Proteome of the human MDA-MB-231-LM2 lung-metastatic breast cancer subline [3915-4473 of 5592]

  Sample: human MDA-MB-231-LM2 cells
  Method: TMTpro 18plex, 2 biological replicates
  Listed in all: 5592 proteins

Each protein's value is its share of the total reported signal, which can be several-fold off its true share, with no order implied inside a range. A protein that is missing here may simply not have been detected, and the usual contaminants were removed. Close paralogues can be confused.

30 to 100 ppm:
gene_name	protein_id
ABCA2	Q9BZC7
ABHD11	Q8NFV4
ABHD16A	O95870
ABI1	Q8IZP0
ABRAXAS2	Q15018
ACSS3	Q9H6R3
ACTR6	Q9GZN1
ADAM15	Q13444
ADIRF	Q15847
ADO	Q96SZ5
AFF4	Q9UHB7
AGO1	Q9UL18
AGR2	O95994
AHDC1	Q5TGY3
AHR	P35869
AKR7A2	O43488
AKT1	P31749
ALG6	Q9Y672
ALOX15B	O15296
AMBRA1	Q9C0C7
AMDHD2	Q9Y303
ANAPC16	Q96DE5
ANKRD50	Q9ULJ7
ANKS1A	Q92625
AP5S1	Q9NUS5
APIP	Q96GX9
APLP2	Q06481
APOBEC3C	Q9NRW3
APPL2	Q8NEU8
AREL1	O15033
ARHGAP21	Q5T5U3
ARHGAP32	A7KAX9
ARID1B	Q8NFD5
ARL6	Q9H0F7
ARL8B	Q9NVJ2
ARPP19	P56211
ASMTL	O95671
ATAD3B	Q5T9A4
ATG101	Q9BSB4
ATG2A	Q2TAZ0
ATG2B	Q96BY7
ATG9A	Q7Z3C6
ATL2	Q8NHH9
ATP11B	Q9Y2G3
ATP11C	Q8NB49
ATP2B4	P23634
ATP5F1D	P30049
ATP5IF1	Q9UII2
ATP5ME	P56385
ATP6V1F	Q16864
B2M	P61769
BABAM1	Q9NWV8
BCKDK	O14874
BCL2L13	Q9BXK5
BLOC1S2	Q6QNY1
BLTP1	Q2LD37
BLTP3B	A0JNW5
BRAP	Q7Z569
BRCA1	P38398
BUD23	O43709
C1GALT1	Q9NS00
C1orf52	Q8N6N3
C2CD2L	O14523
C5orf22	Q49AR2
C5orf24	Q7Z6I8
C8orf82	Q6P1X6
CALCOCO2	Q13137
CAMK2G	Q13555
CASC3	O15234
CASP10	Q92851
CASP4	P49662
CAV2	P51636
CBR4	Q8N4T8
CCDC174	Q6PII3
CCDC25	Q86WR0
CCDC88A	Q3V6T2
CCNK	O75909
CCNT1	O60563
CD320	Q9NPF0
CD81	P60033
CDAN1	Q8IWY9
CDCA2	Q69YH5
CDH2	P19022
CDK8	P49336
CENPE	Q02224
CENPM	Q9NSP4
CENPN	Q96H22
CEP170B	Q9Y4F5
CES2	O00748
CHD7	Q9P2D1
CHML	P26374
CIAO3	Q9H6Q4
CIRBP	Q14011
CLCN7	P51798
CLEC16A	Q2KHT3
CLIP2	Q9UDT6
CLPTM1	O96005
CLU	P10909
CNNM3	Q8NE01
CNNM4	Q6P4Q7
CNOT2	Q9NZN8
COG6	Q9Y2V7
COL6A2	P12110
COMMD8	Q9NX08
COMMD9	Q9P000
COPZ1	P61923
CORO2A	Q92828
COX15	Q7KZN9
COX7C	P15954
CSNK1G1	Q9HCP0
CTSB	P07858
CUL7	Q14999
CWC15	Q9P013
CYB5A	P00167
CYB5B	O43169
CYBC1	Q9BQA9
CZIB	Q9NWV4
DAD1	P61803
DAXX	Q9UER7
DCAF10	Q5QP82
DCAF7	P61962
DDX19A	Q9NUU7
DENND4A	Q7Z401
DENND4B	O75064
DENND4C	Q5VZ89
DENND6A	Q8IWF6
DERL1	Q9BUN8
DGKA	P23743
DHRS3	O75911
DHX34	Q14147
DIP2C	Q9Y2E4
DIPK2A	Q8NDZ4
DNAJC17	Q9NVM6
DNAJC21	Q5F1R6
DNASE2	O00115
DPH2	Q9BQC3
DPP7	Q9UHL4
DR1	Q01658
DTL	Q9NZJ0
DTWD1	Q8N5C7
DYNLL1	P63167
DYNLT1	P63172
DYRK1A	Q13627
EDEM3	Q9BZQ6
EDRF1	Q3B7T1
EHMT2	Q96KQ7
EIF1B	O60739
EIF2AK4	Q9P2K8
EIF4EBP1	Q13541
EIF4ENIF1	Q9NRA8
ELP4	Q96EB1
EMC3	Q9P0I2
EML2	O95834
ENDOD1	O94919
ENSA	O43768
ENTPD6	O75354
EPB41	P11171
EPHB2	P29323
EPS8L1	Q8TE68
ERG28	Q9UKR5
ETFDH	Q16134
EXOG	Q9Y2C4
EXOSC4	Q9NPD3
F11R	Q9Y624
FAM107B	Q9H098
FAM136A	Q96C01
FAM162A	Q96A26
FAM98C	Q17RN3
FAR1	Q8WVX9
FBH1	Q8NFZ0
FBLIM1	Q8WUP2
FBXO28	Q9NVF7
FBXO3	Q9UK99
FDX1	P10109
FEM1B	Q9UK73
FEZ2	Q9UHY8
FIGNL1	Q6PIW4
FMR1	Q06787
FOXK1	P85037
FOXK2	Q01167
FRMD6	Q96NE9
FUCA1	P04066
GABPA	Q06546
GALNT10	Q86SR1
GALNT3	Q14435
GAN	Q9H2C0
GANC	Q8TET4
GGPS1	O95749
GIT2	Q14161
GMPR2	Q9P2T1
GNPDA2	Q8TDQ7
GOLGA1	Q92805
GOLM2	Q6P4E1
GPAA1	O43292
GPR108	Q9NPR9
GPX8	Q8TED1
GSTM4	Q03013
GSTT2B	P0CG30
GTF2A1	P52655
GTF2B	Q00403
H2BC1	Q96A08
H3Y2	P0DPK5
HAGH	Q16775
HARS2	P49590
HAT1	O14929
HDHD2	Q9H0R4
HIBCH	Q6NVY1
HLA-C	P10321
HLCS	P50747
HNMT	P50135
HPSE	Q9Y251
HTRA2	O43464
IBA57	Q5T440
IFT25	Q9Y547
IGSF3	O75054
INIP	Q9NRY2
INTS2	Q9H0H0
INTS5	Q6P9B9
IQSEC2	Q5JU85
IRF2BP1	Q8IU81
IRF2BPL	Q9H1B7
IRF6	O14896
ISCU	Q9H1K1
ITGB2	P05107
ITGB5	P18084
ITPRIP	Q8IWB1
ITPRIPL2	Q3MIP1
JMJD1C	Q15652
JMJD6	Q6NYC1
KGD4	P82909
KHNYN	O15037
KIAA2013	Q8IYS2
KIF21A	Q7Z4S6
KIF3A	Q9Y496
KIN	O60870
L1CAM	P32004
LAMTOR2	Q9Y2Q5
LAMTOR5	O43504
LDAF1	Q96B96
LEMD2	Q8NC56
LENG8	Q96PV6
LIMK2	P53671
LMAN2L	Q9H0V9
LMCD1	Q9NZU5
LPGAT1	Q92604
LPIN1	Q14693
LRCH1	Q9Y2L9
LYRM2	Q9NU23
LYSMD2	Q8IV50
MADD	Q8WXG6
MAEA	Q7L5Y9
MAFF	Q9ULX9
MAN1A2	O60476
MAN2B2	Q9Y2E5
MAP3K2	Q9Y2U5
MAP3K5	Q99683
MAP7D1	Q3KQU3
MAPKAP1	Q9BPZ7
MAPRE3	Q9UPY8
MB21D2	Q8IYB1
MBNL1	Q9NR56
MBOAT7	Q96N66
MCUB	Q9NWR8
MED12	Q93074
MED13L	Q71F56
MED6	O75586
MEMO1	Q9Y316
METTL15	A6NJ78
METTL2B	Q6P1Q9
MGAT1	P26572
MIB1	Q86YT6
MID1IP1	Q9NPA3
MIX23	Q4VC31
MOCOS	Q96EN8
MOCS2	O96033
MPDZ	O75970
MPHOSPH8	Q99549
MRFAP1	Q9Y605
MRGBP	Q9NV56
MRM3	Q9HC36
MRPL14	Q6P1L8
MRPL16	Q9NX20
MRPL18	Q9H0U6
MRPL24	Q96A35
MRPL27	Q9P0M9
MRPL30	Q8TCC3
MRPL43	Q8N983
MRPL53	Q96EL3
MT-ND4	P03905
MTARC1	Q5VT66
MTFR1L	Q9H019
MTX1	Q13505
NAA16	Q6N069
NADSYN1	Q6IA69
NARS2	Q96I59
NAV2	Q8IVL1
NAXD	Q8IW45
NBEA	Q8NFP9
NBN	O60934
NCKIPSD	Q9NZQ3
NCS1	P62166
NDUFA12	Q9UI09
NDUFA2	O43678
NDUFA6	P56556
NDUFA7	O95182
NDUFAB1	O14561
NDUFB1	O75438
NDUFB10	O96000
NDUFB3	O43676
NDUFS5	O43920
NELFA	Q9H3P2
NFIA	Q12857
NGDN	Q8NEJ9
NHERF2	Q15599
NME6	O75414
NOL3	O60936
NPTN	Q9Y639
NSD3	Q9BZ95
NSMAF	Q92636
NSRP1	Q9H0G5
NSUN6	Q8TEA1
NUBP2	Q9Y5Y2
NUDT19	A8MXV4
OMA1	Q96E52
ORC4	O43929
OS9	Q13438
OSBPL10	Q9BXB5
OSBPL1A	Q9BXW6
OTUB2	Q96DC9
P4HA2	O15460
P4HTM	Q9NXG6
PAK1	Q13153
PAM16	Q9Y3D7
PANK2	Q9BZ23
PARP9	Q8IXQ6
PATJ	Q8NI35
PDCL	Q13371
PDE8A	O60658
PDP1	Q9P0J1
PDSS2	Q86YH6
PDXP	Q96GD0
PDZK1P1	A8MUH7
PEDS1	A5PLL7
PFN2	P35080
PGR	P06401
PHF10	Q8WUB8
PI4KB	Q9UBF8
PIGK	Q92643
PLCD3	Q8N3E9
PLCH1	Q4KWH8
PLEKHM2	Q8IWE5
PLIN2	Q99541
PMM1	Q92871
PNKP	Q96T60
PNPLA6	Q8IY17
POFUT2	Q9Y2G5
POGK	Q9P215
POLR1D	P0DPB5
POLR2D	O15514
POLR2H	P52434
POLR3B	Q9NW08
POLR3F	Q9H1D9
PPIP5K1	Q6PFW1
PPOX	P50336
PPP2CA	P67775
PRAF2	O60831
PRDM10	Q9NQV6
PRKACB	P22694
PRKRA	O75569
PRMT9	Q6P2P2
PRODH	O43272
PSMB9	P28065
PSTPIP2	Q9H939
PTER	Q96BW5
PTGES	O14684
PTPRA	P18433
PTPRU	Q92729
PWP1	Q13610
PYM1	Q9BRP8
RAB1B	Q9H0U4
RAB20	Q9NX57
RAB23	Q9ULC3
RAB24	Q969Q5
RAB27B	O00194
RAB9A	P51151
RALA	P11233
RAP2C	Q9Y3L5
RASSF7	Q02833
RB1CC1	Q8TDY2
RBBP8NL	Q8NC74
RBBP9	O75884
RBL1	P28749
RBM15B	Q8NDT2
RBM18	Q96H35
RBM41	Q96IZ5
RBPMS	Q93062
RBSN	Q9H1K0
RCCD1	A6NED2
RDH13	Q8NBN7
RHOF	Q9HBH0
RMI1	Q9H9A7
RNF25	Q96BH1
RPF1	Q9H9Y2
RPS29	P62273
RPS6KA4	O75676
RRAGB	Q5VZM2
RRM2B	Q7LG56
RRN3	Q9NYV6
RSL24D1	Q9UHA3
RSRC2	Q7L4I2
RTKN	Q9BST9
S100A8	P05109
SATB2	Q9UPW6
SBF2	Q86WG5
SCAF1	Q9H7N4
SCAMP3	O14828
SCML2	Q9UQR0
SCRN3	Q0VDG4
SDHC	Q99643
SEC62	Q99442
SERINC1	Q9NRX5
SETD1A	O15047
SF3B6	Q9Y3B4
SH2D4A	Q9H788
SH3BP1	Q9Y3L3
SHANK2	Q9UPX8
SHC1	P29353
SIRT6	Q8N6T7
SLC25A16	P16260
SLC25A17	O43808
SLC25A21	Q9BQT8
SLC25A30	Q5SVS4
SLC25A4	P12235
SLC25A44	Q96H78
SLC27A1	Q6PCB7
SLC27A6	Q9Y2P4
SLC29A1	Q99808
SLC38A1	Q9H2H9
SLC39A1	Q9NY26
SLC5A6	Q9Y289
SMAD2	Q15796
SMARCB1	Q12824
SMG6	Q86US8
SMURF2	Q9HAU4
SMYD2	Q9NRG4
SNAP23	O00161
SNF8	Q96H20
SNX4	O95219
SORBS2	O94875
SORL1	Q92673
SP3	Q02447
SPAG1	Q07617
SPAST	Q9UBP0
SPG11	Q96JI7
SPG21	Q9NZD8
SREBF1	P36956
SREK1	Q8WXA9
SRSF4	Q08170
SRSF7	Q16629
SSH2	Q76I76
STAP2	Q9UGK3
STARD7	Q9NQZ5
STRN3	Q13033
STXBP4	Q6ZWJ1
SUDS3	Q9H7L9
TAF5	Q15542
TAF5L	O75529
TARDBP	Q13148
TBC1D14	Q9P2M4
TDRD7	Q8NHU6
TEAD4	Q15561
TECPR2	O15040
TEP1	Q99973
TFAP4	Q01664
TFCP2	Q12800
TGOLN2	O43493
TIGAR	Q9NQ88
TJP3	O95049
TMCC3	Q9ULS5
TMED4	Q7Z7H5
TMEM11	P17152
TMEM147	Q9BVK8
TMEM164	Q5U3C3
TMEM70	Q9BUB7
TMSB4X	P62328
TMX4	Q9H1E5
TNK1	Q13470
TNRC6A	Q8NDV7
TOM1	O60784
TOM1L1	O75674
TOMM20	Q15388
TOP3A	Q13472
TP53BP2	Q13625
TPM1	P09493
TPRKB	Q9Y3C4
TRAPPC1	Q9Y5R8
TRAPPC2B	P0DI82
TRAPPC6A	O75865
TRIM26	Q12899
TRIM3	O75382
TRIM65	Q6PJ69
TRMT11	Q7Z4G4
TRMT2A	Q8IZ69
TRPM4	Q8TD43
TSEN2	Q8NCE0
TSEN54	Q7Z6J9
TSPYL5	Q86VY4
TSR3	Q9UJK0
TTC13	Q8NBP0
TTC38	Q5R3I4
TTC39A	Q5SRH9
TTC39C	Q8N584
TTN	Q8WZ42
TUBB4B	P68371
TUBGCP5	Q96RT8
TUT4	Q5TAX3
TUT7	Q5VYS8
TXNDC15	Q96J42
UBE2E1	P51965
UBE2Q1	Q7Z7E8
UBE2V2	Q15819
UBE3D	Q7Z6J8
UBIAD1	Q9Y5Z9
UBL5	Q9BZL1
UBQLN2	Q9UHD9
UBXN4	Q92575
UHRF2	Q96PU4
URI1	O94763
USP25	Q9UHP3
VMA22	Q96NT0
VPS26C	O14972
VPS37B	Q9H9H4
VPS54	Q9P1Q0
WBP2	Q969T9
WDCP	Q9H6R7
WDR47	O94967
WDR54	Q9H977
WDR59	Q6PJI9
WDR72	Q3MJ13
WDR81	Q562E7
WWC3	Q9ULE0
WWP1	Q9H0M0
WWP2	O00308
XPC	Q01831
XRCC1	P18887
XXYLT1	Q8NBI6
YTHDF3	Q7Z739
ZBED6	P86452
ZDHHC13	Q8IUH4
ZFPL1	O95159
ZFYVE16	Q7Z3T8
ZHX1	Q9UKY1
ZMAT2	Q96NC0
ZNF320	A2RRD8
ZNF512B	Q96KM6
ZNF592	Q92610
ZNF609	O15014
ZNF830	Q96NB3
ZRANB2	O95218